# LOC100801145 (Large ribosomal subunit protein bL27c) in Glycine max

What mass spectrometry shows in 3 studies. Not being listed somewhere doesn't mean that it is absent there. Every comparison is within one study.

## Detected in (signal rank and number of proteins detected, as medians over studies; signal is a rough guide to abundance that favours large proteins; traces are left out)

• leaf — no. 790 of 4500 (2 studies, 660 to 910)
• root — no. 3500 of 5500 (1 study)

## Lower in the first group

• first trifoliate leaves of soybean (Williams 82) seedlings grown hydroponically | low phosphate vs high phosphate | 2.2× (n=3)